== FXYD3 (FXYD domain-containing ion transport regulator 3), Homo sapiens ==

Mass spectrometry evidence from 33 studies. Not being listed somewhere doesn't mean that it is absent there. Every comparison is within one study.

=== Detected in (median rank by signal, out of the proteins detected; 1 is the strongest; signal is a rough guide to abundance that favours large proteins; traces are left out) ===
- patient-derived tumoroids | no. 740 of 6600 (1 study)
- skin organoid epidermis | no. 940 of 7100 (1 study)
- colorectal adenoma | no. 1000 of 5200 (2 studies, 700 to 1300)
- MKN45 cells | no. 700 of 2400 (1 study)
- JSQ-3 cells | no. 1200 of 3300 (1 study)
- NUGC-4 cells | no. 1100 of 2300 (1 study)
- MCF10A cells | no. 2500 of 8400 (2 studies, 680 to 4300)
- 22Rv1 cells | no. 2000 of 5400 (2 studies, 1200 to 2800)
- SCC61 cells | no. 1700 of 3300 (1 study)
- EBC-1 cells | no. 3100 of 7100 (1 study)
- MCF7 cells | no. 3100 of 6800 (4 studies, 2900 to 3900)
- LNCaP cells | no. 4600 of 7700 (2 studies, 3500 to 5800)
- A431 cells | no. 4900 of 8000 (2 studies)
- HCT116 cells | no. 5400 of 8300 (1 study)

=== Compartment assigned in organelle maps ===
- cytosol (UniProt gives cell membrane) | NCI-H1568 cells

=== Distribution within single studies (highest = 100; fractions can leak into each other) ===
- MCF7 cells 100, HCC1954 cells 91, HCC70 cells 89, HCC1937 cells 87, down to BT-549 cells 46
- MCF7 cells 100, HCC1419 cells 89, SUM149PT cells 56, HCC1143 cells 35, down to MDA-MB-157 cells 16
- CAL-33 cells 100
- MCF7 cells 100, A431 cells 23, SK-MEL-2 cells 2
- NCI-H1437 cells culture medium 100

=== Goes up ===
- term vs second trimester gestation — extracellular vesicles isolated from human amniotic fluid — 2.2× (n=6)
- WEHI-092 (10 µM, 6 h) vs DMSO — human DLD-1 colorectal cancer cells — quantified only in WEHI-092 6 h (n=5)
- day 17 of differentiation vs day 0 — human induced pluripotent stem cells differentiated into keratinocytes in culture — quantified only in Day 17 (n=5)
- 10 nM R1881 vs ethanol vehicle — human LNCaP cells grown in charcoal-stripped serum medium — 1.8× (n=3)
- co-culture with MDA-MB-231 cells (24 h, Transwell) vs culture alone — human MCF7 breast cancer cells — 1.4× (n=3)
- tamoxifen-resistant (TAMR) vs parental, both serum-starved and unstimulated — human MCF7 breast cancer cells — 1.7× (n=3)
- hypoxia vs normoxia, both at pH 7.4 — human SW1222 colorectal cancer cells — 2.6× (n=3)

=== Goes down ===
- 22Rv1 prostate cancer cells vs benign RWPE-1 cells, both in MEM — human 22Rv1 prostate cancer cells vs human RWPE-1 benign prostate epithelial cells — 2.2× (n=3)
- riboflavin-deficient vs 1 µM riboflavin medium, 144 h — human A375 melanoma cells — quantified only in riboflavin 144 h (n=5)
- alpha variant SARS-CoV-2 (7 days) vs not infected — human Calu-3 lung adenocarcinoma cells — 1.5× (n=3)
- large cell neuroendocrine carcinoma vs adenocarcinoma — early-stage non-small cell lung cancer tumours — 1.3× (n=10)
- PC3 prostate cancer cells vs benign RWPE-1 cells, both in MEM — human PC3 prostate cancer cells vs human RWPE-1 benign prostate epithelial cells — quantified only in RWPE-1 MEM (n=3)

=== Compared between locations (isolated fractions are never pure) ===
- cultured fibroblasts vs cultured keratinocytes — Homo sapiens — quantified only in keratinocytes (n=5)
- ductal organoids vs exocrine tissue — Homo sapiens — 20× higher (n=2)
- PC3 vs 22RV1 cells, both vehicle controls in full medium — Homo sapiens — quantified only in 22RV1 control (n=2)